# Sus scrofa phenylalanine--tRNA ligase beta subunit isoform X1 (XP_020930478.1)

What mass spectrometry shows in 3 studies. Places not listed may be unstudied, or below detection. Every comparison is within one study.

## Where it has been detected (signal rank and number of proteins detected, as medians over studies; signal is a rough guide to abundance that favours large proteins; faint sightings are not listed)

• muscle satellite cells	rank 930 of 2700 (1 study)
• skeletal muscle (thigh)	rank 820 of 1700 (1 study)
• skeletal muscle (upper arm)	rank 820 of 1600 (1 study)
• heart	rank 900 of 1700 (1 study)
• skeletal muscle	rank 950 of 1800 (2 studies, 870 to 1000)